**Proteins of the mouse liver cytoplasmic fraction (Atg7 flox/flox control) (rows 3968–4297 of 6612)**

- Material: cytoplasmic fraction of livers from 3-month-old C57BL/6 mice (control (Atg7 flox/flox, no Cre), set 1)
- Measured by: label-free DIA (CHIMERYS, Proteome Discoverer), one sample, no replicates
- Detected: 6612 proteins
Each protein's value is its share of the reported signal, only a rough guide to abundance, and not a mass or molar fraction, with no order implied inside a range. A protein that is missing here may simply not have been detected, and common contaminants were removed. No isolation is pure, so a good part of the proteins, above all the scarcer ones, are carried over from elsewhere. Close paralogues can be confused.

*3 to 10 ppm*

| gene | protein | known location |
| --- | --- | --- |
| Abhd5 | 1-acylglycerol-3-phosphate O-acyltransferase ABHD5 | cytoplasm and lipid droplet |
| Adgrl2 | Adhesion G protein-coupled receptor L2 | postsynaptic cell membrane |
| Alg11 | GDP-Man:Man(3)GlcNAc(2)-PP-Dol alpha-1,2-mannosyltransferase | endoplasmic reticulum |
| Alg12 | Dol-P-Man:Man(7)GlcNAc(2)-PP-Dol alpha-1,6-mannosyltransferase | endoplasmic reticulum |
| Anks1a | Ankyrin repeat and SAM domain-containing protein 1A | cytoplasm and cell projection |
| Ap3s1 | AP-3 complex subunit sigma-1 | Golgi and cytoplasmic vesicle membrane |
| Arhgap25 | Rho GTPase-activating protein 25 |  |
| Arhgap5 | Rho GTPase-activating protein 5 | cytoplasm and cell membrane |
| Atp9b | Probable phospholipid-transporting ATPase IIB | Golgi |
| Avl9 | Late secretory pathway protein AVL9 homolog | recycling endosome and membrane |
| Brd2 | Bromodomain-containing protein 2 | nucleus and chromosome |
| Bst2 | Bone marrow stromal antigen 2 | Golgi and cell membrane |
| C1qb | Complement C1q subcomponent subunit B | secreted and cell surface |
| Camk2g | Calcium/calmodulin-dependent protein kinase type II subunit gamma | sarcoplasmic reticulum membrane |
| Cant1 | Soluble calcium-activated nucleotidase 1 | endoplasmic reticulum and Golgi |
| Ccar1 | Cell division cycle and apoptosis regulator protein 1 | cytoplasm and perinuclear region |
| Cd68 | Macrosialin | endosome membrane and lysosome |
| Cdkn1b | Cyclin-dependent kinase inhibitor 1B | nucleus and cytoplasm |
| Chchd1 | Small ribosomal subunit protein mS37 | mitochondrion and nucleus |
| Chchd5 | Coiled-coil-helix-coiled-coil-helix domain-containing protein 5 | mitochondrion |
| Chka | Choline kinase alpha | cytoplasm and cytosol |
| Commd1 | COMM domain-containing protein 1 | nucleus and cytoplasm |
| Cpd | Carboxypeptidase D | cell membrane |
| Crbn | Protein cereblon | cytoplasm and nucleus |
| Cyp2j6 | Cytochrome P450 2J6 | endoplasmic reticulum and microsome membrane |
| Dkc1 | H/ACA ribonucleoprotein complex subunit DKC1 | nucleus and nucleolus |
| Dnajc21 | DnaJ homolog subfamily C member 21 | cytoplasm and nucleus |
| Dnm3 | Dynamin-3 | cytoplasm and cytoskeleton |
| Dock1 | Dedicator of cytokinesis protein 1 | cytoplasm and membrane |
| Exosc9 | Exosome complex component RRP45 | cytoplasm and nucleus |
| Ezr | Ezrin | apical cell membrane and cell projection |
| Fhod1 | FH1/FH2 domain-containing protein 1 | cytoplasm and cytosol |
| Fuca1 | Tissue alpha-L-fucosidase | lysosome |
| Fundc2 | FUN14 domain-containing protein 2 | mitochondrion and nucleus |
| Galnt1 | Polypeptide N-acetylgalactosaminyltransferase 1 | Golgi and secreted |
| Gapdhs | Glyceraldehyde-3-phosphate dehydrogenase, testis-specific | cytoplasm |
| Gdpgp1 | GDP-D-glucose phosphorylase 1 | cytoplasm |
| Ggt5 | Glutathione hydrolase 5 proenzyme | membrane |
| Golt1a | Vesicle transport protein GOT1A | Golgi |
| Gtf2f1 | General transcription factor IIF subunit 1 | nucleus |
| Heatr5a | HEAT repeat-containing protein 5A |  |
| Hp1bp3 | Heterochromatin protein 1-binding protein 3 | nucleus and chromosome |
| Hypk | Huntingtin-interacting protein K | nucleus and cytoplasm |
| Inpp5k | Inositol polyphosphate 5-phosphatase K | endoplasmic reticulum and cytoplasm |
| Irgq | Immunity-related GTPase family Q protein | lysosome and cytoplasmic vesicle |
| Itgb3 | Integrin beta-3 | cell membrane and cell projection |
| Itprid2 | Protein ITPRID2 | cytoplasm |
| Kcmf1 | E3 ubiquitin-protein ligase KCMF1 | cytoplasm and late endosome |
| Kif2a | Kinesin-like protein KIF2A | cytoplasm and cytoskeleton |
| Klhdc4 | Kelch domain-containing protein 4 |  |
| Lamtor5 | Ragulator complex protein LAMTOR5 | lysosome and cytoplasm |
| Lipe | Hormone-sensitive lipase | cell membrane and membrane |
| Lrrc57 | Leucine-rich repeat-containing protein 57 | membrane |
| Luc7l | Putative RNA-binding protein Luc7-like 1 |  |
| Mcur1 | Mitochondrial calcium uniporter regulator 1 | mitochondrion |
| Meak7 | MTOR-associated protein MEAK7 | membrane and cytoplasm |
| Mid1ip1 | Mid1-interacting protein 1 | nucleus and cytoplasm |
| Mrpl42 | Large ribosomal subunit protein mL42 | mitochondrion |
| Mrpl54 | Large ribosomal subunit protein mL54 | mitochondrion |
| Mrpl55 | Large ribosomal subunit protein mL55 | mitochondrion |
| Mtmr1 | Phosphatidylinositol-3-phosphate phosphatase MTMR1 | cell membrane and cytoplasm |
| Mtmr6 | Phosphatidylinositol-3,5-bisphosphate 3-phosphatase MTMR6 | cytoplasm and endoplasmic reticulum |
| Mvb12a | Multivesicular body subunit 12A | cytoplasm and cytoskeleton |
| Naa30 | N-alpha-acetyltransferase 30 | cytoplasm and nucleus |
| Ndufv3 | NADH dehydrogenase [ubiquinone] flavoprotein 3, mitochondrial | mitochondrion |
| Nelfb | Negative elongation factor B | nucleus |
| Nfib | Nuclear factor 1 B-type | nucleus |
| Nt5e | 5'-nucleotidase | cell membrane |
| P01670 | Ig kappa chain V-III region PC 6684 |  |
| Pank2 | Pantothenate kinase 2, mitochondrial | cytoplasm and cytosol |
| Pbdc1 | Protein PBDC1 |  |
| Pdcl | Phosducin-like protein | cell projection and cilium |
| Pds5b | Sister chromatid cohesion protein PDS5 homolog B | nucleus |
| Pglyrp2 | N-acetylmuramoyl-L-alanine amidase | secreted and membrane |
| Pid1 | PTB-containing, cubilin and LRP1-interacting protein | cytoplasm |
| Polg2 | DNA polymerase subunit gamma-2 | mitochondrion |
| Ppp3r1 | Calcineurin subunit B type 1 | cytoplasm and cytosol |
| Ppp6r2 | Serine/threonine-protein phosphatase 6 regulatory subunit 2 | cytoplasm |
| Prg2 | Bone marrow proteoglycan | secreted |
| Prxl2c | Peroxiredoxin-like 2C |  |
| Ptpra | Receptor-type tyrosine-protein phosphatase alpha | cell membrane and cell junction |
| Q99KU6 | Bombesin receptor-activated protein C6orf89 homolog | Golgi and cytoplasm |
| Q9D9H8 | Mitochondrial protein C2orf69 homolog | mitochondrion |
| Rbm3 | RNA-binding protein 3 | nucleus and cytoplasm |
| Rbm4 | RNA-binding protein 4 | nucleus and nucleolus |
| Rcc1l | RCC1-like G exchanging factor-like protein | mitochondrion |
| Rgl2 | Ral guanine nucleotide dissociation stimulator-like 2 |  |
| Romo1 | Reactive oxygen species modulator 1 | mitochondrion |
| S100a11 | Protein S100-A11 | cytoplasm and nucleus |
| Scamp4 | Secretory carrier-associated membrane protein 4 | membrane |
| Shroom2 | Protein Shroom2 | apical cell membrane and cell junction |
| Slc17a2 | Sodium-dependent phosphate transport protein 3 | apical cell membrane |
| Slc25a51 | Mitochondrial nicotinamide adenine dinucleotide transporter SLC25A51 | mitochondrion |
| Smu1 | WD40 repeat-containing protein SMU1 | cytoplasm and nucleus |
| Snrpb2 | U2 small nuclear ribonucleoprotein B'' | nucleus |
| Snx17 | Sorting nexin-17 | cytoplasm and early endosome |
| Spag7 | Sperm-associated antigen 7 | nucleus |
| Src | Proto-oncogene tyrosine-protein kinase Src | cell membrane and mitochondrion |
| Stmn1 | Stathmin | cytoplasm and cytoskeleton |
| Sumf1 | Formylglycine-generating enzyme | endoplasmic reticulum |
| Tax1bp3 | Tax1-binding protein 3 | cytoplasm and nucleus |
| Tbce | Tubulin-specific chaperone E | cytoplasm and cytoskeleton |
| Tbck | TBC domain-containing protein kinase-like protein | cytoplasm and cytoskeleton |
| Tbk1 | Serine/threonine-protein kinase TBK1 | cytoplasm |
| Timm22 | Mitochondrial import inner membrane translocase subunit Tim22 | mitochondrion |
| Timm9 | Mitochondrial import inner membrane translocase subunit Tim9 | mitochondrion |
| Tmem150a | Transmembrane protein 150A | cell membrane |
| Tnrc6b | Trinucleotide repeat-containing gene 6B protein | cytoplasm and p-body |
| Tns3 | Tensin-3 | cell junction and focal adhesion |
| Tom1l2 | TOM1-like protein 2 |  |
| Trappc13 | Trafficking protein particle complex subunit 13 |  |
| Trappc6b | Trafficking protein particle complex subunit 6B | Golgi and endoplasmic reticulum |
| Tubgcp2 | Gamma-tubulin complex component 2 | cytoplasm and cytoskeleton |
| Txndc9 | Thioredoxin domain-containing protein 9 | cytoplasm and nucleus |
| Uba52 | Ubiquitin-ribosomal protein eL40 fusion protein | cytoplasm and nucleus |
| Ubac1 | Ubiquitin-associated domain-containing protein 1 | cytoplasm |
| Ubtf | Nucleolar transcription factor 1 | nucleus and nucleolus |
| Usp33 | Ubiquitin carboxyl-terminal hydrolase 33 | cytoplasm and perinuclear region |
| Vps4a | Vacuolar protein sorting-associated protein 4A | late endosome membrane and midbody |
| Wars2 | Tryptophan--tRNA ligase, mitochondrial | mitochondrion |
| Washc3 | WASH complex subunit 3 | early endosome |
| Wdfy3 | WD repeat and FYVE domain-containing protein 3 | nucleus and cytoplasm |
| Ythdc2 | 3'-5' RNA helicase YTHDC2 | cytoplasm and perinuclear region |
| Ythdf1 | YTH domain-containing family protein 1 | cytoplasm and p-body |
| Ythdf2 | YTH domain-containing family protein 2 | cytoplasm and cytosol |

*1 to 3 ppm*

| symbol | protein name | known location |
| --- | --- | --- |
| Aamdc | Mth938 domain-containing protein | cytoplasm |
| Abcc9 | ATP-binding cassette sub-family C member 9 | membrane |
| Acta1 | Actin, alpha skeletal muscle | cytoplasm and cytoskeleton |
| Actr1b | Beta-centractin | cytoplasm and cytoskeleton |
| Aftph | Aftiphilin | cytoplasm and perinuclear region |
| Akap10 | A-kinase anchor protein 10, mitochondrial | mitochondrion and membrane |
| Akap8 | A-kinase anchor protein 8 | nucleus and nucleolus |
| Arhgap18 | Rho GTPase-activating protein 18 | cytoplasm |
| Arrb2 | Beta-arrestin-2 | cytoplasm and nucleus |
| Arvcf | Splicing regulator ARVCF | cell junction and adherens junction |
| Asap1 | Arf-GAP with SH3 domain, ANK repeat and PH domain-containing protein 1 | cytoplasm and membrane |
| Atg9a | Autophagy-related protein 9A | preautophagosomal structure membrane and cytoplasmic vesicle |
| Atp5pf | ATP synthase peripheral stalk subunit F6, mitochondrial | mitochondrion |
| Atp6ap1 | V-type proton ATPase subunit S1 | endoplasmic reticulum and cytoplasmic vesicle |
| Atp6v1f | V-type proton ATPase subunit F | cytoplasmic vesicle and secretory vesicle |
| Bmp2k | BMP-2-inducible protein kinase | nucleus |
| Bpnt2 | Golgi-resident adenosine 3',5'-bisphosphate 3'-phosphatase | Golgi |
| C1galt1c1 | C1GALT1-specific chaperone 1 | membrane |
| C1qc | Complement C1q subcomponent subunit C | secreted and cell surface |
| C1rl | Complement C1r subcomponent-like protein | secreted |
| C9 | Complement component C9 | secreted and target cell membrane |
| Calcrl | Calcitonin gene-related peptide type 1 receptor | cell membrane |
| Camk2d | Calcium/calmodulin-dependent protein kinase type II subunit delta | cell membrane and sarcolemma |
| Ccdc167 | Coiled-coil domain-containing protein 167 | membrane |
| Ccdc88a | Girdin | cell membrane and cytoplasm |
| Ccdc90b | Coiled-coil domain-containing protein 90B, mitochondrial | mitochondrion |
| Cdk2 | Cyclin-dependent kinase 2 | cytoplasm and cytoskeleton |
| Cdk4 | Cyclin-dependent kinase 4 | cytoplasm and nucleus |
| Cfp | Properdin | secreted |
| Ciao2a | Cytosolic iron-sulfur assembly component 2A | cytoplasm |
| Ciao2b | Cytosolic iron-sulfur assembly component 2B | nucleus and cytoplasm |
| Cln5 | Bis(monoacylglycero)phosphate synthase CLN5 | lysosome and membrane |
| Cln8 | Protein CLN8 | endoplasmic reticulum |
| Cnot7 | CCR4-NOT transcription complex subunit 7 | nucleus and cytoplasm |
| Col6a5 | Collagen alpha-5(VI) chain | secreted and extracellular space |
| Commd5 | COMM domain-containing protein 5 | nucleus and cytoplasm |
| Cox17 | Cytochrome c oxidase copper chaperone | mitochondrion and cytoplasm |
| Crnkl1 | Crooked neck-like protein 1 | nucleus |
| Csf1r | Macrophage colony-stimulating factor 1 receptor | cell membrane |
| Cstf1 | Cleavage stimulation factor subunit 1 | nucleus |
| Ctnna2 | Catenin alpha-2 | cell membrane and cytoplasm |
| Ctu2 | Cytoplasmic tRNA 2-thiolation protein 2 | cytoplasm |
| Cyb5d2 | Neuferricin | secreted |
| Cybc1 | Cytochrome b-245 chaperone 1 | endoplasmic reticulum |
| Cyp2c39 | Cytochrome P450 2C39 | endoplasmic reticulum and microsome membrane |
| D2hgdh | D-2-hydroxyglutarate dehydrogenase, mitochondrial | mitochondrion |
| Dctn6 | Dynactin subunit 6 | cytoplasm and cytoskeleton |
| Ddx47 | Probable ATP-dependent RNA helicase DDX47 | nucleus and nucleolus |
| Dek | Protein DEK | nucleus |
| Dnajb9 | DnaJ homolog subfamily B member 9 | endoplasmic reticulum |
| Dnase2 | Deoxyribonuclease-2-alpha | lysosome |
| Edem3 | ER degradation-enhancing alpha-mannosidase-like protein 3 | endoplasmic reticulum |
| Endod1 | Endonuclease domain-containing 1 protein | secreted |
| Epb42 | Protein 4.2 | cell membrane and cytoplasm |
| Erbin | Erbin | cell junction and hemidesmosome |
| Eri3 | ERI1 exoribonuclease 3 |  |
| Errfi1 | ERBB receptor feedback inhibitor 1 | cytoplasm and cell membrane |
| Exoc1 | Exocyst complex component 1 | midbody and midbody ring |
| Exosc10 | Exosome complex component 10 | cytoplasm and nucleus |
| Exosc2 | Exosome complex component RRP4 | cytoplasm and nucleus |
| Fadd | FAS-associated death domain protein | cytoplasm |
| Fam120b | Constitutive coactivator of peroxisome proliferator-activated receptor gamma | nucleus |
| Fastkd5 | FAST kinase domain-containing protein 5, mitochondrial | mitochondrion |
| Fbxl20 | F-box/LRR-repeat protein 20 | cytoplasm |
| Fbxl8 | F-box/LRR-repeat protein 8 |  |
| Fig4 | Polyphosphoinositide phosphatase | endosome membrane |
| Fkbp9 | Peptidyl-prolyl cis-trans isomerase FKBP9 | endoplasmic reticulum |
| Fnbp1 | Formin-binding protein 1 | cytoplasm and cytoskeleton |
| Ghr | Growth hormone receptor | cell membrane and secreted |
| Gmds | GDP-mannose 4,6 dehydratase |  |
| Gsk3a | Glycogen synthase kinase-3 alpha |  |
| Hip1 | Huntingtin-interacting protein 1 | cytoplasm and nucleus |
| Hyal1 | Hyaluronidase-1 | secreted and lysosome |
| Ifitm2 | Interferon-induced transmembrane protein 2 | cell membrane and lysosome |
| Il1rap | Interleukin-1 receptor accessory protein | cell membrane and secreted |
| Ilkap | Integrin-linked kinase-associated serine/threonine phosphatase 2C | cytoplasm |
| Impdh1 | Inosine-5'-monophosphate dehydrogenase 1 | cytoplasm and nucleus |
| Jmjd6 | Bifunctional arginine demethylase and lysyl-hydroxylase JMJD6 | nucleus and nucleoplasm |
| Kct2 | Keratinocyte-associated transmembrane protein 2 | membrane |
| Kiaa1671 | Uncharacterized protein KIAA1671 |  |
| Lims2 | LIM and senescent cell antigen-like-containing domain protein 2 | cell junction and focal adhesion |
| Ly75 | Lymphocyte antigen 75 | membrane |
| Maea | E3 ubiquitin-protein transferase MAEA | cytoplasm and nucleus |
| Map3k4 | Mitogen-activated protein kinase kinase kinase 4 | cytoplasm and perinuclear region |
| Map7d1 | MAP7 domain-containing protein 1 | cytoplasm and cytoskeleton |
| Mapt | Microtubule-associated protein tau | cytoplasm and cytosol |
| Mark3 | MAP/microtubule affinity-regulating kinase 3 | cell membrane and cell projection |
| Masp2 | Mannan-binding lectin serine protease 2 | secreted |
| Mertk | Tyrosine-protein kinase Mer | cell membrane |
| Mettl13 | eEF1A lysine and N-terminal methyltransferase | cytoplasm and nucleus |
| Mfsd3 | Major facilitator superfamily domain-containing protein 3 | membrane |
| Mme | Neprilysin | cell membrane |
| Mndal | Myeloid cell nuclear differentiation antigen-like protein | nucleus |
| Mon1a | Vacuolar fusion protein MON1 homolog A |  |
| Mtfr1 | Mitochondrial fission regulator 1 | mitochondrion |
| Mthfd1l | Monofunctional C1-tetrahydrofolate synthase, mitochondrial | mitochondrion |
| Myadm | Myeloid-associated differentiation marker | membrane |
| Naip2 | Baculoviral IAP repeat-containing protein 1b |  |
| Ncdn | Neurochondrin | cytoplasm and cytosol |
| Ncf4 | Neutrophil cytosol factor 4 | cytoplasm and cytosol |
| Ndufaf5 | Arginine-hydroxylase NDUFAF5, mitochondrial | mitochondrion |
| Nelfcd | Negative elongation factor D | nucleus |
| Ninj1 | Ninjurin-1 | cell membrane and synaptic cell membrane |
| Nmd3 | 60S ribosomal export protein NMD3 | cytoplasm and nucleus |
| Ntpcr | Cancer-related nucleoside-triphosphatase homolog |  |
| Nudt6 | Nucleoside diphosphate-linked moiety X motif 6 | cytoplasm and nucleus |
| Oas1a | 2'-5'-oligoadenylate synthase 1A | cytoplasm and mitochondrion |
| Oma1 | Metalloendopeptidase OMA1, mitochondrial | mitochondrion |
| Oxct1 | Succinyl-CoA:3-ketoacid coenzyme A transferase 1, mitochondrial | mitochondrion |
| Pak1ip1 | p21-activated protein kinase-interacting protein 1 | nucleus and nucleolus |
| Pex26 | Peroxisome assembly protein 26 | peroxisome |
| Phaf1 | Phagosome assembly factor 1 | cytoplasm and preautophagosomal structure |
| Phf5a | PHD finger-like domain-containing protein 5A | nucleus |
| Phlda1 | Pleckstrin homology-like domain family A member 1 | cytoplasm and cytoplasmic vesicle |
| Pigb | GPI alpha-1,2-mannosyltransferase 3 | endoplasmic reticulum |
| Pigu | GPI-anchor transamidase component PIGU | endoplasmic reticulum |
| Plek | Pleckstrin |  |
| Pllp | Plasmolipin | membrane and cell membrane |
| Plod3 | Multifunctional procollagen lysine hydroxylase and glycosyltransferase LH3 | rough endoplasmic reticulum and endoplasmic reticulum |
| Pnpla7 | Patatin-like phospholipase domain-containing protein 7 | endoplasmic reticulum and lipid droplet |
| Polr2a | DNA-directed RNA polymerase II subunit RPB1 | nucleus and cytoplasm |
| Polr2b | DNA-directed RNA polymerase II subunit RPB2 | nucleus |
| Ppie | Peptidyl-prolyl cis-trans isomerase E | nucleus |
| Ppm1l | Protein phosphatase 1L | membrane |
| Ppp1r12c | Protein phosphatase 1 regulatory subunit 12C | cytoplasm and cytoskeleton |
| Pptc7 | Protein phosphatase PTC7 homolog | mitochondrion |
| Ppwd1 | Peptidylprolyl isomerase domain and WD repeat-containing protein 1 | nucleus |
| Prkd2 | Serine/threonine-protein kinase D2 | cytoplasm and cell membrane |
| Prlr | Prolactin receptor | membrane |
| Ptk2 | Focal adhesion kinase 1 | cell junction and focal adhesion |
| Pus1 | Pseudouridylate synthase 1 homolog | nucleus and cytoplasm |
| Q9D937 | Uncharacterized protein C11orf98 homolog |  |
| Rabif | Guanine nucleotide exchange factor MSS4 |  |
| Ralb | Ras-related protein Ral-B | cell membrane and midbody |
| Ralgapa2 | Ral GTPase-activating protein subunit alpha-2 | cytoplasm |
| Rbbp6 | E3 ubiquitin-protein ligase RBBP6 | nucleus and nucleolus |
| Rbm17 | Splicing factor 45 | nucleus |
| Rbm27 | RNA-binding protein 27 | cytoplasm and nucleus |
| Rbm7 | RNA-binding protein 7 | nucleus and nucleoplasm |
| Renbp | N-acylglucosamine 2-epimerase |  |
| Reps2 | RalBP1-associated Eps domain-containing protein 2 | cytoplasm |
| Rgl3 | Ral guanine nucleotide dissociation stimulator-like 3 |  |
| Rnf31 | E3 ubiquitin-protein ligase RNF31 | cytoplasm |
| Rpa2 | Replication protein A 32 kDa subunit | nucleus and pml body |
| Rpa3 | Replication protein A 14 kDa subunit | nucleus |
| Rxra | Retinoic acid receptor RXR-alpha | nucleus and cytoplasm |
| Scaf8 | SR-related and CTD-associated factor 8 | nucleus |
| Sco1 | Protein SCO1 homolog, mitochondrial | mitochondrion |
| Sdf2 | Stromal cell-derived factor 2 | secreted |
| Selenop | Selenoprotein P | secreted |
| Septin4 | Septin-4 | cytoplasm and cell projection |
| Septin8 | Septin-8 | cytoplasm and cytoskeleton |
| Sf3a2 | Splicing factor 3A subunit 2 | nucleus |
| Sfxn3 | Sideroflexin-3 | mitochondrion |
| Slc23a1 | Solute carrier family 23 member 1 | cell membrane |
| Slc35b1 | Solute carrier family 35 member B1 | endoplasmic reticulum |
| Slc35f6 | Solute carrier family 35 member F6 | mitochondrion and lysosome |
| Slc39a11 | Zinc transporter ZIP11 | cell membrane and nucleus |
| Slc66a2 | Solute carrier family 66 member 2 | membrane |
| Smim12 | Small integral membrane protein 12 | membrane |
| Sorbs3 | Vinexin | cell junction and focal adhesion |
| Srd5a1 | 3-oxo-5-alpha-steroid 4-dehydrogenase 1 | microsome membrane and endoplasmic reticulum |
| Stradb | STE20-related kinase adapter protein beta | nucleus and cytoplasm |
| Strn4 | Striatin-4 | cytoplasm and membrane |
| Stxbp1 | Syntaxin-binding protein 1 | cytoplasm and cytosol |
| Susd2 | Sushi domain-containing protein 2 | cell membrane |
| Syne2 | Nesprin-2 | nucleus and sarcoplasmic reticulum membrane |
| Tab1 | TGF-beta-activated kinase 1 and MAP3K7-binding protein 1 | cytoplasm and cytosol |
| Tbcc | Tubulin-specific chaperone C | cytoplasm |
| TCAIM | T-cell activation inhibitor, mitochondrial | mitochondrion |
| Tdrd3 | Tudor domain-containing protein 3 | cytoplasm and nucleus |
| Tfb1m | Dimethyladenosine transferase 1, mitochondrial | mitochondrion |
| Tgfbrap1 | Transforming growth factor-beta receptor-associated protein 1 | cytoplasm and early endosome |
| Tjp3 | Tight junction protein ZO-3 | cell membrane and cell junction |
| Tmem186 | Transmembrane protein 186 | mitochondrion |
| Tmem63b | Mechanosensitive cation channel TMEM63B | cell membrane and endoplasmic reticulum |
| Tmem9 | Proton-transporting V-type ATPase complex assembly regulator TMEM9 | lysosome and late endosome membrane |
| Tmem9b | Transmembrane protein 9B | lysosome and early endosome membrane |
| Tomm20 | Mitochondrial import receptor subunit TOM20 homolog | mitochondrion |
| Traf6 | TNF receptor-associated factor 6 | cytoplasm and cell cortex |
| Trim47 | E3 ubiquitin-protein ligase TRIM47 | cytoplasm and nucleus |
| Trmt1 | tRNA (guanine(26)-N(2))-dimethyltransferase | mitochondrion and nucleus |
| Ttc33 | Tetratricopeptide repeat protein 33 |  |
| Ttyh2 | Protein tweety homolog 2 | cell membrane |
| Tubg1 | Tubulin gamma-1 chain | cytoplasm and cytoskeleton |
| Txnrd3 | Thioredoxin reductase 3 | cytoplasm and nucleus |
| Ubap2 | Ubiquitin-associated protein 2 | nucleus and chromosome |
| Ube2a | Ubiquitin-conjugating enzyme E2 A | late endosome and lysosome |
| Ube2e3 | Ubiquitin-conjugating enzyme E2 E3 | nucleus and cytoplasm |
| Ubp1 | Upstream-binding protein 1 | nucleus |
| Uevld | Ubiquitin-conjugating enzyme E2 variant 3 |  |
| Upp2 | Uridine phosphorylase 2 |  |
| Uqcc5 | Ubiquinol-cytochrome c reductase complex assembly factor 5 | mitochondrion |
| Vcam1 | Vascular cell adhesion protein 1 | cell membrane and secreted |
| Vps37a | Vacuolar protein sorting-associated protein 37A | late endosome membrane and nucleus |
| Wdr44 | WD repeat-containing protein 44 | cytoplasm and cytosol |
| Wdr6 | tRNA (34-2'-O)-methyltransferase regulator WDR6 | cytoplasm |
| Wdr7 | WD repeat-containing protein 7 |  |
| Wdr82 | WD repeat-containing protein 82 | nucleus and chromosome |
| Wfs1 | Wolframin | endoplasmic reticulum and cytoplasmic vesicle |
| Xiap | E3 ubiquitin-protein ligase XIAP | cytoplasm and nucleus |
| Yes1 | Tyrosine-protein kinase Yes | cell membrane and cytoplasm |
| Yipf3 | Protein YIPF3 | cell membrane and Golgi |
| Zc3h18 | Zinc finger CCCH domain-containing protein 18 | nucleus |
| Zfand6 | AN1-type zinc finger protein 6 | cytoplasm |